**Oryza sativa RPN2 – Dolichyl-diphosphooligosaccharide--protein glycosyltransferase subunit 2**

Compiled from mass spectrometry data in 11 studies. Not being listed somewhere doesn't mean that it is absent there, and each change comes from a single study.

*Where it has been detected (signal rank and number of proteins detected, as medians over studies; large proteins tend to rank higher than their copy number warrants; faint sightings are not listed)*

seed: #480 of 6000 (1 study)
leaf (Oryza sativa with Magnaporthe oryzae): #310 of 2300 (1 study)
shoot: #510 of 4300 (1 study)
shoot (Oryza sativa with Rhizoctonia solani): #530 of 4300 (1 study)
seedling: #700 of 4200 (1 study)
leaf: #940 of 6800 (6 studies, 370 to 4000)
cultured cells: #720 of 1900 (1 study)
anther: #980 of 2000 (1 study)

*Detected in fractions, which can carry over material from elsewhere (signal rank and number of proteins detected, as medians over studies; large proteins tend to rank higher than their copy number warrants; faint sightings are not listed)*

etiolated seedling, plasma membrane: #380 of 1500 (1 study)
shoot, extracellular vesicles: #740 of 3900 (1 study)
shoot, extracellular vesicles (Oryza sativa with Rhizoctonia solani): #710 of 3300 (1 study)